# CELE_M05B5.4, PhosphoLipase A2 Group in Caenorhabditis elegans

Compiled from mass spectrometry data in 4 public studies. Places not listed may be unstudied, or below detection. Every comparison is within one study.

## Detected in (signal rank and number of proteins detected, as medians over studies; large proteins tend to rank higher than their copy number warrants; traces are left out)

• young adult [#2600 of 4900 (1 study)]

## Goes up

• added Hsp17 vs no added chaperone [soluble fraction of lysate from non-synchronized hsp-17 deletion Caenorhabditis elegans heated at 37 °C]: 1.6× (n=4)
• day 5 vs day 1 of adulthood, wild type [whole adult C. elegans worms]: 1.6× (n=4)
• day 15 vs day 1 of adulthood, wild type [whole adult C. elegans worms]: 2.6× (n=4)
• adult day 12 vs adult day 2, both control RNAi [whole adult Caenorhabditis elegans worms fed E. coli HT115]: 1.9× (n=5)

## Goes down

• daf-2(e1370) vs wild type, both at day 15 of adulthood [whole adult C. elegans worms]: 2× (n=4)